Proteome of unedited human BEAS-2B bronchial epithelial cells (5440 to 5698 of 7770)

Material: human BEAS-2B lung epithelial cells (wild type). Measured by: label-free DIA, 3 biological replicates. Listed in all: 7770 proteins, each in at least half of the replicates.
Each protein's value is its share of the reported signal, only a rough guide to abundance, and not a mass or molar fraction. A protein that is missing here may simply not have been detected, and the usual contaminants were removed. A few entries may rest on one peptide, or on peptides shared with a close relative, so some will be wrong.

- INPP4A [Q96PE3]; 11 ppm
- CHCHD4 [Q8N4Q1]; 11 ppm
- EXOC6 [Q8TAG9]; 11 ppm
- CBX6 [O95503]; 11 ppm
- SPPL2B [Q8TCT7]; 11 ppm
- PANK1 [Q8TE04]; 11 ppm
- ASAP3 [Q8TDY4]; 11 ppm
- STING1 [Q86WV6]; 11 ppm
- CYSTM1 [Q9H1C7]; 11 ppm
- CTNNAL1 [Q9UBT7]; 11 ppm
- PIGH [Q14442]; 11 ppm
- SYNPO [Q8N3V7]; 11 ppm
- TMBIM6 [P55061]; 11 ppm
- OSMR [Q99650]; 11 ppm
- TMEM131 [Q92545]; 11 ppm
- KIDINS220 [Q9ULH0]; 11 ppm
- RPAP1 [Q9BWH6]; 11 ppm
- TMEM201 [Q5SNT2]; 11 ppm
- TYW5 [A2RUC4]; 11 ppm
- GABARAPL2 [P60520]; 11 ppm
- KLHL42 [Q9P2K6]; 11 ppm
- MTFR2 [Q6P444]; 11 ppm
- CCDC9 [Q9Y3X0]; 11 ppm
- KIAA2013 [Q8IYS2]; 11 ppm
- ITPRIP [Q8IWB1]; 11 ppm
- GADD45GIP1 [Q8TAE8]; 11 ppm
- CPQ [Q9Y646]; 11 ppm
- POLR2I [P36954]; 11 ppm
- PIGBOS1 [A0A0B4J2F0]; 11 ppm
- MRPL35 [Q9NZE8]; 11 ppm
- ZER1 [Q7Z7L7]; 11 ppm
- DAPK1 [P53355]; 11 ppm
- FBXL12 [Q9NXK8]; 11 ppm
- SPATA20 [Q8TB22]; 11 ppm
- TRIM47 [Q96LD4]; 11 ppm
- CCNK [O75909]; 11 ppm
- OPLAH [O14841]; 11 ppm
- TRIM27 [P14373]; 11 ppm
- ABHD4 [Q8TB40]; 11 ppm
- BPGM [P07738]; 11 ppm, found in 2 of 3
- RUNX3 [Q13761]; 11 ppm
- TNS1 [Q9HBL0]; 11 ppm
- MBD1 [Q9UIS9]; 11 ppm
- MGARP [Q8TDB4]; 11 ppm
- FAM174A [Q8TBP5]; 11 ppm
- ASB1 [Q9Y576]; 11 ppm
- ZGPAT [Q8N5A5]; 11 ppm
- TLE3 [Q04726]; 11 ppm
- NTN4 [Q9HB63]; 11 ppm
- PHKG2 [P15735]; 11 ppm
- FBN1 [P35555]; 11 ppm
- HACD4 [Q5VWC8]; 11 ppm
- SLC5A3 [P53794]; 11 ppm
- REXO4 [Q9GZR2]; 11 ppm
- B3GALT6 [Q96L58]; 11 ppm
- PTPRS [Q13332]; 11 ppm
- WDR62 [O43379]; 11 ppm
- APBB1 [O00213]; 11 ppm
- ABCB8 [Q9NUT2]; 11 ppm
- ZNF318 [Q5VUA4]; 11 ppm
- PHF3 [Q92576]; 11 ppm
- PPP1R3D [O95685]; 11 ppm
- DCAF11 [Q8TEB1]; 11 ppm
- CADM4 [Q8NFZ8]; 11 ppm
- ZDHHC6 [Q9H6R6]; 11 ppm
- SAP30L [Q9HAJ7]; 11 ppm
- ENOSF1 [Q7L5Y1]; 11 ppm
- RBM6 [P78332]; 11 ppm
- PCIF1 [Q9H4Z3]; 11 ppm
- ZFC3H1 [O60293]; 11 ppm
- MAPK8 [P45983]; 11 ppm
- STON1 [Q9Y6Q2]; 11 ppm
- TCEAL1 [Q15170]; 11 ppm
- MRPL16 [Q9NX20]; 11 ppm
- BORCS7 [Q96B45]; 11 ppm
- SLC39A6 [Q13433]; 11 ppm
- HMGA1 [P17096]; 11 ppm
- PLCD3 [Q8N3E9]; 11 ppm
- MRPS18A [Q9NVS2]; 11 ppm
- SCARF2 [Q96GP6]; 11 ppm
- CA13 [Q8N1Q1]; 11 ppm
- GTPBP3 [Q969Y2]; 11 ppm
- TMEM9 [Q9P0T7]; 11 ppm
- SOS1 [Q07889]; 11 ppm
- ZCCHC9 [Q8N567]; 11 ppm
- ITFG2 [Q969R8]; 11 ppm
- MCM10 [Q7L590]; 11 ppm
- FAM32A [Q9Y421]; 11 ppm
- CENPK [Q9BS16]; 11 ppm
- ANAPC16 [Q96DE5]; 11 ppm
- PHC3 [Q8NDX5]; 11 ppm
- GMFB [P60983]; 11 ppm
- PHF19 [Q5T6S3]; 11 ppm
- GALNT5 [Q7Z7M9]; 11 ppm
- MAST2 [Q6P0Q8]; 11 ppm
- HIF1A [Q16665]; 11 ppm
- CCDC71L [Q8N9Z2]; 11 ppm
- PCNP [Q8WW12]; 11 ppm
- APBB1IP [Q7Z5R6]; 11 ppm
- TSC22D2 [O75157]; 11 ppm
- POLRMT [O00411]; 11 ppm
- PIN4 [Q9Y237]; 11 ppm
- GLRX5 [Q86SX6]; 11 ppm
- FKRP [Q9H9S5]; 11 ppm
- CUEDC1 [Q9NWM3]; 11 ppm
- RECQL4 [O94761]; 11 ppm
- PLEKHG4 [Q58EX7]; 11 ppm
- NDUFB6 [O95139]; 11 ppm
- RMND5A [Q9H871]; 11 ppm
- CFAP410 [O43822]; 11 ppm
- MTMR12 [Q9C0I1]; 11 ppm
- DLC1 [Q96QB1]; 11 ppm
- MRPS24 [Q96EL2]; 11 ppm
- EML1 [O00423]; 11 ppm
- MOB3C [Q70IA8]; 11 ppm
- ACYP2 [P14621]; 11 ppm
- SELENOM [Q8WWX9]; 11 ppm
- SNX14 [Q9Y5W7]; 11 ppm
- STX10 [O60499]; 11 ppm
- SP140L [Q9H930]; 11 ppm
- GNAI1 [P63096]; 11 ppm
- SESTD1 [Q86VW0]; 11 ppm
- MUS81 [Q96NY9]; 11 ppm
- PDZD8 [Q8NEN9]; 11 ppm
- MAN1A2 [O60476]; 11 ppm
- EPB41L5 [Q9HCM4]; 11 ppm
- NKIRAS1 [Q9NYS0]; 11 ppm
- CLSTN1 [O94985]; 11 ppm
- ZNHIT6 [Q9NWK9]; 11 ppm
- DENND6A [Q8IWF6]; 11 ppm
- ARHGEF16 [Q5VV41]; 11 ppm
- ARL15 [Q9NXU5]; 11 ppm
- HAUS3 [Q68CZ6]; 11 ppm
- SNX29 [Q8TEQ0]; 11 ppm
- HDAC4 [P56524]; 11 ppm
- ESPL1 [Q14674]; 11 ppm
- TNRC6B [Q9UPQ9]; 10 ppm
- CCDC186 [Q7Z3E2]; 10 ppm
- RIOX2 [Q8IUF8]; 10 ppm
- GPATCH1 [Q9BRR8]; 10 ppm
- RIPK2 [O43353]; 10 ppm
- E2F4 [Q16254]; 10 ppm
- NDUFA7 [O95182]; 10 ppm
- PCGF6 [Q9BYE7]; 10 ppm
- AMOTL1 [Q8IY63]; 10 ppm
- DIP2A [Q14689]; 10 ppm
- LDB1 [Q86U70]; 10 ppm
- SCAF8 [Q9UPN6]; 10 ppm
- UFM1 [P61960]; 10 ppm
- SPEN [Q96T58]; 10 ppm
- MRPL40 [Q9NQ50]; 10 ppm
- DONSON [Q9NYP3]; 10 ppm
- SLC25A19 [Q9HC21]; 10 ppm
- ALDH5A1 [P51649]; 10 ppm
- LPIN1 [Q14693]; 10 ppm
- FOXJ3 [Q9UPW0]; 10 ppm
- KNL1 [Q8NG31]; 10 ppm
- CRYAB [P02511]; 10 ppm
- ZNF511 [Q8NB15]; 10 ppm
- CDC42EP1 [Q00587]; 10 ppm
- SLC35A1 [P78382]; 10 ppm
- TCEANC2 [Q96MN5]; 10 ppm
- TAF5L [O75529]; 10 ppm
- CDK12 [Q9NYV4]; 10 ppm
- TIGAR [Q9NQ88]; 10 ppm
- CWC25 [Q9NXE8]; 10 ppm
- PRAG1 [Q86YV5]; 10 ppm
- GPC6 [Q9Y625]; 10 ppm
- EVI5L [Q96CN4]; 10 ppm
- UBE3B [Q7Z3V4]; 10 ppm
- PIK3R3 [Q92569]; 10 ppm
- SLC30A6 [Q6NXT4]; 10 ppm
- NDST1 [P52848]; 10 ppm
- RPS19BP1 [Q86WX3]; 10 ppm
- BBLN [Q9BUW7]; 10 ppm
- RCN2 [Q14257]; 10 ppm
- COL4A1 [P02462]; 10 ppm
- KDM2B [Q8NHM5]; 10 ppm
- MAP3K6 [O95382]; 10 ppm
- FOXP4 [Q8IVH2]; 10 ppm
- ZNF217 [O75362]; 10 ppm
- RAMAC [Q9BTL3]; 10 ppm
- NEPRO [Q6NW34]; 10 ppm
- CUSTOS [Q96C57]; 10 ppm
- TOP3B [O95985]; 10 ppm
- PCLAF [Q15004]; 10 ppm
- MTF2 [Q9Y483]; 10 ppm
- WHR1 [P49842]; 10 ppm
- THNSL1 [Q8IYQ7]; 10 ppm
- CST3 [P01034]; 10 ppm
- MYO9A [B2RTY4]; 10 ppm
- IFT88 [Q13099]; 10 ppm
- C1R [P00736]; 10 ppm
- CTU1 [Q7Z7A3]; 10 ppm
- FRA10AC1 [Q70Z53]; 10 ppm
- TOP3A [Q13472]; 10 ppm
- SMG7 [Q92540]; 10 ppm
- ZBTB10 [Q96DT7]; 10 ppm
- ZFYVE21 [Q9BQ24]; 10 ppm
- DTX2 [Q86UW9]; 10 ppm
- MACROH2A2 [Q9P0M6]; 10 ppm
- RIPK4 [P57078]; 10 ppm
- ZYG11B [Q9C0D3]; 10 ppm
- MRPL18 [Q9H0U6]; 10 ppm, found in 2 of 3
- YBX1 [P67809]; 10 ppm
- THAP11 [Q96EK4]; 10 ppm
- SLC27A2 [O14975]; 10 ppm
- PCNX3 [Q9H6A9]; 10 ppm
- RASA4B/RASA4 [C9J798]; 10 ppm
- PIGW [Q7Z7B1]; 10 ppm
- ZNF143 [P52747]; 10 ppm
- FPGS [Q05932]; 10 ppm
- KDM3A [Q9Y4C1]; 10 ppm
- VWA8 [A3KMH1]; 10 ppm
- TET2 [Q6N021]; 10 ppm
- SLX9 [Q9NSI2]; 10 ppm
- HDHD3 [Q9BSH5]; 10 ppm
- ERCC5 [P28715]; 10 ppm
- WDR7 [Q9Y4E6]; 10 ppm
- DENND3 [A2RUS2]; 10 ppm
- EAPP [Q56P03]; 10 ppm
- ZCCHC4 [Q9H5U6]; 10 ppm
- C3orf38 [Q5JPI3]; 9.9 ppm
- KIAA1191 [Q96A73]; 9.9 ppm
- ZSWIM8 [A7E2V4]; 9.9 ppm
- SLC25A32 [Q9H2D1]; 9.9 ppm
- NADSYN1 [Q6IA69]; 9.9 ppm
- S100A3 [P33764]; 9.9 ppm
- CDYL [Q9Y232]; 9.9 ppm
- CHST3 [Q7LGC8]; 9.9 ppm
- RFFL [Q8WZ73]; 9.9 ppm
- FAM169A [Q9Y6X4]; 9.9 ppm
- ZBTB38 [Q8NAP3]; 9.9 ppm
- ZNF740 [Q8NDX6]; 9.9 ppm
- ZFYVE27 [Q5T4F4]; 9.9 ppm
- WRAP53 [Q9BUR4]; 9.9 ppm
- DDX59 [Q5T1V6]; 9.9 ppm
- MMGT1 [Q8N4V1]; 9.9 ppm
- BTBD2 [Q9BX70]; 9.9 ppm
- TTC31 [Q49AM3]; 9.9 ppm
- SEC11C [Q9BY50]; 9.9 ppm
- PPP2R5E [Q16537]; 9.9 ppm
- SLMAP [Q14BN4]; 9.9 ppm
- FRMD4A [Q9P2Q2]; 9.9 ppm
- CALCOCO1 [Q9P1Z2]; 9.8 ppm
- LIFR [P42702]; 9.8 ppm
- RNF187 [Q5TA31]; 9.8 ppm
- STARD5 [Q9NSY2]; 9.8 ppm
- CCDC51 [Q96ER9]; 9.8 ppm
- HCFC2 [Q9Y5Z7]; 9.8 ppm
- HACD1 [B0YJ81]; 9.8 ppm
- TSC1 [Q92574]; 9.8 ppm
- DPP4 [P27487]; 9.8 ppm
- MARK3/MARK1 [P27448]; 9.8 ppm
- GTPBP8 [Q8N3Z3]; 9.8 ppm
- SLC4A10 [Q6U841]; 9.8 ppm, found in 2 of 3
- SEMA4B [Q9NPR2]; 9.8 ppm
- FAM76B [Q5HYJ3]; 9.8 ppm
- MAPKAPK3 [Q16644]; 9.8 ppm